## Trypanosoma cruzi TCDM_09441 – Uncharacterized protein

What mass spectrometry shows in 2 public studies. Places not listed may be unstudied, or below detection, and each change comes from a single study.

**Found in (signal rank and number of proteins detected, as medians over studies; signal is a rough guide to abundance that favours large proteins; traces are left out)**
- cultured cells [#1700 of 3400 (2 studies, 1600 to 1700)]

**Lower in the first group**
- Trypanosoma cruzi Sylvio X10 metacyclic trypomastigotes purified from culture vs Trypanosoma cruzi Sylvio X10 epimastigotes from axenic culture | metacyclic trypomastigotes vs epimastigotes | 3x (n=4)
- Trypanosoma cruzi Sylvio X10 amastigotes purified from infected H9-C2 cardiomyocyte cultures vs Trypanosoma cruzi Sylvio X10 epimastigotes from axenic culture | amastigotes vs epimastigotes | 2.3x (n=4)
- Trypanosoma cruzi Sylvio X10 cell culture-derived trypomastigotes from infected H9-C2 cardiomyocyte cultures vs Trypanosoma cruzi Sylvio X10 epimastigotes from axenic culture | cell-derived trypomastigotes vs epimastigotes | 3.4x (n=4)